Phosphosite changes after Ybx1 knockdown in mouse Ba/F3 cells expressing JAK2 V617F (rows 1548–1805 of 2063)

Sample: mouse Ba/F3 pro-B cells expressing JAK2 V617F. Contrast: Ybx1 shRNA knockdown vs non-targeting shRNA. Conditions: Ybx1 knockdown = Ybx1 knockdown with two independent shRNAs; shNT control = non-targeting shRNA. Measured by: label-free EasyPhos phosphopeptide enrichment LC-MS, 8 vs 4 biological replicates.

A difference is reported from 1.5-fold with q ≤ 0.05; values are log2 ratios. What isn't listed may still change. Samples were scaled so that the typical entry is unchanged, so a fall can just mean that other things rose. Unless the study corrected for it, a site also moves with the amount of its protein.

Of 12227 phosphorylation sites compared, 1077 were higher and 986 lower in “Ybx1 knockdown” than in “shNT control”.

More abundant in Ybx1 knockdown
- Naca S2138 (Nascent polypeptide-associated complex subunit alpha, muscle-specific form) [P70670] — +0.7
- Rreb1 S1450 (Ras-responsive element-binding protein 1) [Q3UH06] — +0.7
- Cdk11b S264 (Cyclin-dependent kinase 11B) [P24788] — +0.7
- Arid1a S699 (AT-rich interactive domain-containing protein 1A) [A2BH40] — +0.7
- Vim S18 (Vimentin) [P20152] — +0.7
- Ptprj S910 (Receptor-type tyrosine-protein phosphatase eta) [Q64455] — +0.7
- Lmtk2 S611 and/or S615 (Serine/threonine-protein kinase LMTK2) [Q3TYD6] — +0.7
- Ndc80 S69 (Kinetochore protein NDC80 homolog) [Q9D0F1] — +0.7
- Micall1 S496 (MICAL-like protein 1) [Q8BGT6] — +0.7
- Incenp S143 (Inner centromere protein) [Q9WU62] — +0.7
- Ncaph S595 (Condensin complex subunit 2) [Q8C156] — +0.7
- Tmpo S264 (Lamina-associated polypeptide 2, isoforms beta/delta/epsilon/gamma) [Q61029] — +0.7
- Wnk1 S2140 (Serine/threonine-protein kinase WNK1) [P83741] — +0.7
- Setd2 S322 (Histone-lysine N-methyltransferase SETD2) [E9Q5F9] — +0.7
- Dcaf8l S18 and/or S21 (DDB1 and CUL4 associated factor 8 like) [A2AHY8] — +0.7
- Slx9 S76 and/or S79 (Ribosome biogenesis protein SLX9 homolog) [P58468] — +0.7
- Numa1 S1844 (Nuclear mitotic apparatus protein 1) [E9Q7G0] — +0.7
- Gpatch8 S437 (G patch domain-containing protein 8) [A2A6A1] — +0.7
- Srrm1 S647 (Serine/arginine repetitive matrix protein 1) [Q52KI8] — +0.7
- Ccdc82 S286 (Coiled-coil domain-containing protein 82) [Q6PG04] — +0.7
- Cracd S28 (Capping protein-inhibiting regulator of actin dynamics) [Q5PR69] — +0.7
- Map1a S1062 (Microtubule-associated protein 1A) [Q9QYR6] — +0.7
- Eif5b S223 (Eukaryotic translation initiation factor 5B) [Q05D44] — +0.7
- Sbno1 S690 (Protein strawberry notch homolog 1) [Q689Z5] — +0.7
- Ccnb2 S397 (G2/mitotic-specific cyclin-B2) [P30276] — +0.7
- Ybx3 S33 (Y-box-binding protein 3) [Q9JKB3] — +0.7
- Helz S1636 (Probable helicase with zinc finger domain) [Q6DFV5] — +0.7
- Ppp2r5d S44 (Serine/threonine-protein phosphatase 2A 56 kDa regulatory subunit) [Q91V89] — +0.7
- Cdca2 S626 (Cell division cycle-associated protein 2) [Q14B71] — +0.7
- Ahctf1 S2198 and/or S2202 (Protein ELYS) [Q8CJF7] — +0.7
- Slc45a4 S408 (Solute carrier family 45 member 4) [Q0P5V9] — +0.7
- Zfpm1 S927 (Zinc finger protein ZFPM1) [O35615] — +0.7
- Ncapd2 T1329 (Condensin complex subunit 1) [Q8K2Z4] — +0.7
- Cep170 S355 (Centrosomal protein of 170 kDa) [Q6A065] — +0.7
- Arhgap1 S49 (Rho GTPase-activating protein 1) [Q5FWK3] — +0.7
- Setd2 S324 (Histone-lysine N-methyltransferase SETD2) [E9Q5F9] — +0.7
- Mki67 S2392 (Proliferation marker protein Ki-67) [E9PVX6] — +0.7
- Mki67 S498 (Proliferation marker protein Ki-67) [E9PVX6] — +0.7
- Rsf1 S228 [E9Q4Y2] — +0.7
- Trim28 S501 (Transcription intermediary factor 1-beta) [Q62318] — +0.7
- Fcho2 S387 (F-BAR domain only protein 2) [Q3UQN2] — +0.7
- Tjp3 S311 (Tight junction protein ZO-3) [Q9QXY1] — +0.7
- Nup133 S479 (Nuclear pore complex protein Nup133) [Q8R0G9] — +0.7
- Zmym4 S121 (Zinc finger MYM-type protein 4) [A2A791] — +0.7
- Fbxw8 S84 (F-box/WD repeat-containing protein 8) [Q8BIA4] — +0.7
- Srrm2 S1458 (Serine/arginine repetitive matrix protein 2) [Q8BTI8] — +0.7
- Srsf9 S217 (Serine/arginine-rich splicing factor 9) [Q9D0B0] — +0.7
- Micall1 S647 (MICAL-like protein 1) [Q8BGT6] — +0.7
- Ric1 S1188 (Guanine nucleotide exchange factor subunit RIC1) [Q69ZJ7] — +0.7
- Jpt1 S17 (Jupiter microtubule associated homolog 1) [P97825] — +0.7
- Acap2 S384 (Arf-GAP with coiled-coil, ANK repeat and PH domain-containing protein 2) [Q6ZQK5] — +0.7
- Synrg S814 (Synergin gamma) [Q5SV85] — +0.7
- Rab44 S520 (Ras-related protein Rab-44) [Q8CB87] — +0.7
- Serbp1 S199 (SERPINE1 mRNA-binding protein 1) [Q9CY58] — +0.7
- Vcp S197 (Transitional endoplasmic reticulum ATPase) [Q01853] — +0.7
- Kmt2a S3510 (Histone-lysine N-methyltransferase 2A) [P55200] — +0.7
- Nisch S545 and/or S548 (Nischarin) [Q80TM9] — +0.7
- C2cd2l S466 (Phospholipid transfer protein C2CD2L) [Q80X80] — +0.7
- Ercc6l S994 (DNA excision repair protein ERCC-6-like) [Q8BHK9] — +0.7
- Sphk2 S364 (Sphingosine kinase 2) [Q9JIA7] — +0.7
- Srrm2 S1335 (Serine/arginine repetitive matrix protein 2) [Q8BTI8] — +0.7
- Srrm1 S645 (Serine/arginine repetitive matrix protein 1) [Q52KI8] — +0.7
- Oser1 S84 (Oxidative stress-responsive serine-rich protein 1) [Q9D722] — +0.7
- Mgrn1 S431 (E3 ubiquitin-protein ligase MGRN1) [Q9D074] — +0.7
- Cenpc T354 (Centromere protein C) [P49452] — +0.7
- Alkbh3 S28 (Alpha-ketoglutarate-dependent dioxygenase alkB homolog 3) [Q8K1E6] — +0.7
- Cdca2 S758 (Cell division cycle-associated protein 2) [Q14B71] — +0.7
- Pex14 S282 (Peroxisomal membrane protein PEX14) [Q9R0A0] — +0.7
- Smarcc2 S302 (SWI/SNF complex subunit SMARCC2) [Q6PDG5] — +0.7
- Rplp1 S104 (Large ribosomal subunit protein P1) [P47955] — +0.7
- Mcm7 S321 (DNA replication licensing factor MCM7) [Q61881] — +0.7
- Kmt2b T646 (Histone-lysine N-methyltransferase 2B) [O08550] — +0.7
- Flna S2152 (Filamin-A) [Q8BTM8] — +0.7
- Hmgcr S356 (3-hydroxy-3-methylglutaryl-coenzyme A reductase) [Q01237] — +0.7
- Rapgef2 S930 (Rap guanine nucleotide exchange factor 2) [Q8CHG7] — +0.7
- Cbfa2t3 S297 (Protein CBFA2T3) [O54972] — +0.7
- Svil T811 (Supervillin) [Q8K4L3] — +0.7
- Slc45a4 S41 (Solute carrier family 45 member 4) [Q0P5V9] — +0.7
- Brd1 S803 (Bromodomain-containing protein 1) [G5E8P1] — +0.7
- Dennd1b S561 (DENN domain-containing protein 1B) [Q3U1T9] — +0.7
- Mier1 S376 (Mesoderm induction early response protein 1) [Q5UAK0] — +0.7
- Hirip3 S96 (HIRA-interacting protein 3) [Q8BLH7] — +0.7
- Rrp9 S51 (U3 small nucleolar RNA-interacting protein 2) [Q91WM3] — +0.7
- Kansl3 S511 (KAT8 regulatory NSL complex subunit 3) [A2RSY1] — +0.7
- Arhgap45 S948 (Rho GTPase-activating protein 45) [Q3TBD2] — +0.7
- Rasal3 S256 (RAS protein activator like-3) [Q8C2K5] — +0.7
- Tet2 S23 (Methylcytosine dioxygenase TET2) [Q4JK59] — +0.7
- Cebpz S2 (CCAAT/enhancer-binding protein zeta) [P53569] — +0.7
- H1-3 S37 (Histone H1.3) [P43277] — +0.7
- Tarbp2 S141 (RISC-loading complex subunit TARBP2) [P97473] — +0.7
- Phf8 S768 (Histone lysine demethylase PHF8) [Q80TJ7] — +0.7
- Zfp275 S159 (Zinc finger protein 275) [G3X904] — +0.7
- Hdgfl2 S231 (Hepatoma-derived growth factor-related protein 2) [Q3UMU9] — +0.7
- Naca T2131 (Nascent polypeptide-associated complex subunit alpha, muscle-specific form) [P70670] — +0.7
- Rictor S1576 (Rapamycin-insensitive companion of mTOR) [Q6QI06] — +0.7
- Fcho2 S487 (F-BAR domain only protein 2) [Q3UQN2] — +0.7
- Mki67 S1825 (Proliferation marker protein Ki-67) [E9PVX6] — +0.7
- Brd1 T804 (Bromodomain-containing protein 1) [G5E8P1] — +0.7
- Vgll4 S259 (Transcription cofactor vestigial-like protein 4) [Q80V24] — +0.7
- Apc S2535 (Adenomatous polyposis coli protein) [Q61315] — +0.7
- Foxm1 S727 (Forkhead box protein M1) [O08696] — +0.7
- Srsf11 S3 (Serine and arginine-rich splicing factor 11) [E9Q6E5] — +0.7
- Dnmt3a T257 (DNA (cytosine-5)-methyltransferase 3A) [O88508] — +0.7
- Thrap3 S320 (Thyroid hormone receptor-associated protein 3) [Q569Z6] — +0.7
- Smarcc2 S286 (SWI/SNF complex subunit SMARCC2) [Q6PDG5] — +0.7
- Cep170 S358 (Centrosomal protein of 170 kDa) [Q6A065] — +0.7
- Fam76b S148 (Protein FAM76B) [Q80XP8] — +0.7
- Foxm1 S714 (Forkhead box protein M1) [O08696] — +0.7
- Kmt2a S3514 (Histone-lysine N-methyltransferase 2A) [P55200] — +0.7
- Sp2 S370 (Transcription factor Sp2) [Q9D2H6] — +0.7
- Ranbp2 S947 (E3 SUMO-protein ligase RanBP2) [Q9ERU9] — +0.7
- Pcyt1b S315 (Choline-phosphate cytidylyltransferase B) [Q811Q9] — +0.7
- Srrm1 S915 (Serine/arginine repetitive matrix protein 1) [Q52KI8] — +0.7
- Rictor S1384 and/or S1387 (Rapamycin-insensitive companion of mTOR) [Q6QI06] — +0.7
- Zmynd8 S407 (Zinc finger, MYND-type containing 8) [Q3UH28] — +0.7
- Cep170 S925 (Centrosomal protein of 170 kDa) [Q6A065] — +0.7
- Brwd1 S1782 (Bromodomain and WD repeat-containing protein 1) [Q921C3] — +0.7
- Pdlim2 S129 (PDZ and LIM domain protein 2) [Q8R1G6] — +0.7
- Bicd2 S817 (Protein bicaudal D homolog 2) [Q921C5] — +0.7
- Arhgap28 S56 (Rho GTPase-activating protein 28) [Q8BN58] — +0.7
- Dock2 S1734 (Dedicator of cytokinesis protein 2) [Q8C3J5] — +0.7
- Acin1 S295 (Apoptotic chromatin condensation inducer in the nucleus) [Q9JIX8] — +0.7
- Anapc1 S686 (Anaphase-promoting complex subunit 1) [P53995] — +0.7
- Itpkb S189 (Kinase) [B2RXC2] — +0.7
- Lin54 S310 and/or S314 (Protein lin-54 homolog) [Q571G4] — +0.7
- Upf1 S1105 (Regulator of nonsense transcripts 1) [Q9EPU0] — +0.7
- Eif3c S11 (Eukaryotic translation initiation factor 3 subunit C) [Q8R1B4] — +0.7
- Eif2s2 S13 (Eukaryotic translation initiation factor 2 subunit 2) [Q99L45] — +0.7
- Fcho2 S495 (F-BAR domain only protein 2) [Q3UQN2] — +0.7

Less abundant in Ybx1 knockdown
- Prag1 Y391 (Inactive tyrosine-protein kinase PRAG1) [Q571I4] — -0.7
- Znf106 S1410 (Zinc finger protein 106) [O88466] — -0.7
- Tbc1d10b S664 (TBC1 domain family member 10B) [Q8BHL3] — -0.7
- Ccar2 S222 (Cell cycle and apoptosis regulator protein 2) [Q8VDP4] — -0.7
- Rpa1 S186 (Replication protein A 70 kDa DNA-binding subunit) [Q8VEE4] — -0.7
- Pak2 S2 (Serine/threonine-protein kinase PAK 2) [Q8CIN4] — -0.7
- Ripor2 S46 (Rho family-interacting cell polarization regulator 2) [Q80U16] — -0.7
- Ybx1 S172 (Y-box-binding protein 1) [P62960] — -0.7
- Cic S1080 (Protein capicua homolog) [Q924A2] — -0.7
- Mff T112 and/or S115 (Mitochondrial fission factor) [Q6PCP5] — -0.7
- Rbl2 S1064 (Retinoblastoma-like protein 2) [Q64700] — -0.7
- Chd8 S1422 (Chromodomain-helicase-DNA-binding protein 8) [Q09XV5] — -0.7
- Mavs S152 (Mitochondrial antiviral-signaling protein) [Q8VCF0] — -0.7
- Tmem51 S114 (Transmembrane protein 51) [Q99LG1] — -0.7
- Ppp1r10 S313 (Serine/threonine-protein phosphatase 1 regulatory subunit 10) [Q80W00] — -0.7
- Ppp4r3a S127 (Serine/threonine-protein phosphatase 4 regulatory subunit 3A) [Q6P2K6] — -0.7
- C2cd3 S2119 (C2 domain-containing protein 3) [Q52KB6] — -0.7
- Arhgef40 S226 (Rho guanine nucleotide exchange factor 40) [Q3UPH7] — -0.7
- Rpl6 S26 (Large ribosomal subunit protein eL6) [P47911] — -0.7
- Nbn S433 (Nibrin) [Q9R207] — -0.7
- Csf2rb S778 (Cytokine receptor common subunit beta) [P26955] — -0.7
- Zkscan1 S13 (Zinc finger protein with KRAB and SCAN domains 1) [Q8BGS3] — -0.7
- Smn1 S25 and/or S28 (Survival motor neuron protein) [P97801] — -0.7
- Abcc1 S884 (Multidrug resistance-associated protein 1) [O35379] — -0.7
- Rps6ka3 S715 (Ribosomal protein S6 kinase alpha-3) [P18654] — -0.7
- Hnrnpul1 S513 (Heterogeneous nuclear ribonucleoprotein U-like protein 1) [Q8VDM6] — -0.7
- Baiap2 S455 (BAR/IMD domain-containing adapter protein 2) [Q8BKX1] — -0.7
- Nup98 S888 (Nuclear pore complex protein Nup98-Nup96) [Q6PFD9] — -0.7
- Rbm15 T567 (RNA-binding protein 15) [Q0VBL3] — -0.7
- Cbx5 S97 (Chromobox protein homolog 5) [Q61686] — -0.7
- Brca1 S717 (Breast cancer type 1 susceptibility protein homolog) [P48754] — -0.7
- Rbm15 S686 (RNA-binding protein 15) [Q0VBL3] — -0.7
- Znf687 S374 (Zinc finger protein 687) [Q9D2D7] — -0.7
- Zswim8 S53 (Zinc finger SWIM domain-containing protein 8) [Q3UHH1] — -0.7
- Tcof1 S843 (Treacle protein) [O08784] — -0.7
- Vps50 S559 (Syndetin) [Q8CI71] — -0.7
- Sash3 S142 (SAM and SH3 domain-containing protein 3) [Q8K352] — -0.7
- Uri1 S439 (Unconventional prefoldin RPB5 interactor) [Q3TLD5] — -0.7
- Mga S921 (MAX gene-associated protein) [A2AWL7] — -0.7
- Zbtb21 S411 (Zinc finger and BTB domain containing 21) [E9Q3R9] — -0.7
- Pex1 S1210 (Peroxisomal ATPase PEX1) [Q5BL07] — -0.7
- Faf1 S581 (FAS-associated factor 1) [P54731] — -0.7
- Cd84 S260 (SLAM family member 5) [Q18PI6] — -0.7
- Tiam1 S231 (T-lymphoma invasion and metastasis-inducing protein 1) [Q60610] — -0.7
- Irag1 S345 (Inositol 1,4,5-triphosphate receptor associated 1) [Q9WUX5] — -0.7
- Kiaa0319l T973 (Dyslexia-associated protein KIAA0319-like protein) [Q8K135] — -0.7
- Nfkb1 S447 (Nuclear factor NF-kappa-B p105 subunit) [P25799] — -0.7
- Mcrip2 S82 (MAPK regulated corepressor interacting protein 2) [Q9CQB2] — -0.7
- Ttc33 T252 (Tetratricopeptide repeat protein 33) [Q9D6K7] — -0.7
- Prkar1a S83 (cAMP-dependent protein kinase type I-alpha regulatory subunit) [Q9DBC7] — -0.7
- Znf638 S1571 (Zinc finger protein 638) [Q61464] — -0.7
- Sec16a S554 (Protein transport protein Sec16A) [E9QAT4] — -0.7
- Adamts8 S89 and/or S90 (A disintegrin and metalloproteinase with thrombospondin motifs 8) [P57110] — -0.7
- Las1l S238 (Ribosomal biogenesis protein LAS1L) [A2BE28] — -0.7
- Ampd2 S113 (AMP deaminase 2) [Q9DBT5] — -0.7
- Fam83h S915 (Protein FAM83H) [Q148V8] — -0.7
- Tbc1d22b S141 (TBC1 domain family, member 22B) [Q80VE5] — -0.7
- Wipi2 S395 (WD repeat domain phosphoinositide-interacting protein 2) [Q80W47] — -0.7
- Irf2bpl S69 (Probable E3 ubiquitin-protein ligase IRF2BPL) [Q8K3X4] — -0.7
- Iqsec1 S415 (IQ motif and SEC7 domain-containing protein 1) [Q8R0S2] — -0.7
- Ybx1 S174 (Y-box-binding protein 1) [P62960] — -0.7
- Ogfr S473 (Opioid growth factor receptor) [Q99PG2] — -0.7
- H2bc7 S39 (Histone H2B type 1-F/J/L) [P10853] — -0.7
- Anapc1 S569 (Anaphase-promoting complex subunit 1) [P53995] — -0.7
- Set S62 (Protein SET) [Q9EQU5] — -0.7
- Itpkb S42 (Kinase) [B2RXC2] — -0.7
- Chd2 S75 (Chromodomain-helicase-DNA-binding protein 2) [E9PZM4] — -0.7
- Nktr S394 (NK-tumor recognition protein) [P30415] — -0.7
- Osbpl7 S222 (Oxysterol-binding protein) [F8VQM4] — -0.7
- Pagr1a S53 (PAXIP1-associated glutamate-rich protein 1A) [Q99L02] — -0.7
- Rcor2 S63 (REST corepressor 2) [Q8C796] — -0.7
- Kmt2e S1364 (Inactive histone-lysine N-methyltransferase 2E) [Q3UG20] — -0.7
- Brd4 S1153 (Bromodomain-containing protein 4) [Q9ESU6] — -0.7
- Ccnk S341 (Cyclin-K) [O88874] — -0.7
- Ints12 S377 (Integrator complex subunit 12) [Q9D168] — -0.7
- Eif5b S294 (Eukaryotic translation initiation factor 5B) [Q05D44] — -0.7
- Dsn1 S331 (Kinetochore-associated protein DSN1 homolog) [Q9CYC5] — -0.7
- Eloa S82 (Elongin-A) [Q8CB77] — -0.7
- Zc3h13 S211 (Zinc finger CCCH domain-containing protein 13) [E9Q784] — -0.7
- Tmc8 S663 (Transmembrane channel-like protein 8) [Q7TN58] — -0.7
- Ncbp1 S22 (Nuclear cap-binding protein subunit 1) [Q3UYV9] — -0.7
- Nudc S139 (Nuclear migration protein nudC) [O35685] — -0.7
- Znf318 S69 and/or S71 (Zinc finger protein 318) [Q99PP2] — -0.7
- Ezh2 T487 (Histone-lysine N-methyltransferase EZH2) [Q61188] — -0.7
- Kif21b S1150 (Kinesin-like protein KIF21B) [Q9QXL1] — -0.7
- Kdm4b S510 (Lysine-specific demethylase 4B) [Q91VY5] — -0.7
- Nup35 T307 (Nucleoporin NUP35) [Q8R4R6] — -0.7
- Pdia6 S428 (Protein disulfide-isomerase A6) [Q922R8] — -0.7
- Asap1 S858 (Arf-GAP with SH3 domain, ANK repeat and PH domain-containing protein 1) [Q9QWY8] — -0.7
- Cenpc S220 (Centromere protein C) [P49452] — -0.7
- Khsrp T101 (Far upstream element-binding protein 2) [Q3U0V1] — -0.7
- Stk24 S4 (Serine/threonine-protein kinase 24) [Q99KH8] — -0.7
- Tax1bp1 S708 (Tax1-binding protein 1 homolog) [Q3UKC1] — -0.7
- Aldoa S36 (Fructose-bisphosphate aldolase A) [P05064] — -0.7
- Nfatc2 S238 (Nuclear factor of activated T-cells, cytoplasmic 2) [Q60591] — -0.7
- Nudc T108 (Nuclear migration protein nudC) [O35685] — -0.7
- Prrc2c S1894 (Protein PRRC2C) [Q3TLH4] — -0.7
- Cast S324 (Calpastatin) [P51125] — -0.7
- Supv3l1 S725 (ATP-dependent RNA helicase SUPV3L1, mitochondrial) [Q80YD1] — -0.7
- Rps6ka4 S682 and/or T687 (Ribosomal protein S6 kinase alpha-4) [Q9Z2B9] — -0.7
- Sp3 S72 (Transcription factor Sp3) [O70494] — -0.7
- Rapgef6 S1070 (Rap guanine nucleotide exchange factor (GEF) 6) [Q5NCJ0] — -0.7
- Mdc1 T1480 (Mediator of DNA damage checkpoint protein 1) [Q5PSV9] — -0.7
- Macf1 S4483 (Microtubule-actin cross-linking factor 1, isoforms 1/2/3/4) [Q9QXZ0] — -0.7
- Gtse1 S139 (G2 and S phase-expressed protein 1) [Q8R080] — -0.7
- Dnmt1 S285 (DNA (cytosine-5)-methyltransferase 1) [P13864] — -0.7
- Nfatc2 S150 (Nuclear factor of activated T-cells, cytoplasmic 2) [Q60591] — -0.7
- Kdm4c S475 (Lysine-specific demethylase 4C) [Q8VCD7] — -0.7
- Srgap2 S427 (SLIT-ROBO Rho GTPase-activating protein 2) [Q91Z67] — -0.7
- Phldb1 S472 (Pleckstrin homology-like domain family B member 1) [Q6PDH0] — -0.7
- Plekha7 S904 (Pleckstrin homology domain-containing family A member 7) [Q3UIL6] — -0.7
- Tax1bp1 S632 (Tax1-binding protein 1 homolog) [Q3UKC1] — -0.7
- Kif13a S1650 (Kinesin-like protein KIF13A) [Q9EQW7] — -0.7
- Plekha7 S868 (Pleckstrin homology domain-containing family A member 7) [Q3UIL6] — -0.7
- Phf3 S1112 (PHD finger protein 3) [B2RQG2] — -0.7
- Sec16a S1362 and/or S1365 (Protein transport protein Sec16A) [E9QAT4] — -0.7
- Znf638 S1242 and/or S1244 (Zinc finger protein 638) [Q61464] — -0.7
- Peak1 S727 (Inactive tyrosine-protein kinase PEAK1) [Q69Z38] — -0.7
- Rhbdf2 S60 (Inactive rhomboid protein 2) [Q80WQ6] — -0.6
- Cdv3 S63 (Protein CDV3) [Q4VAA2] — -0.6
- Nfkb2 S858 (Nuclear factor NF-kappa-B p100 subunit) [Q9WTK5] — -0.6
- Gpatch2 S38 (G patch domain-containing protein 2) [Q7TQC7] — -0.6
- Dnmbp S384 (Dynamin-binding protein) [Q6TXD4] — -0.6
- Palb2 S468 (Partner and localizer of BRCA2) [Q3U0P1] — -0.6
- Arhgap19 S420 (Rho GTPase-activating protein 19) [Q8BRH3] — -0.6
- Shank3 S366 (SH3 and multiple ankyrin repeat domains protein 3) [Q4ACU6] — -0.6
- Unk S385 (RING finger protein unkempt homolog) [Q8BL48] — -0.6
- Bnip3 S88 (BCL2/adenovirus E1B 19 kDa protein-interacting protein 3) [O55003] — -0.6
- Melk S521 (Maternal embryonic leucine zipper kinase) [Q61846] — -0.6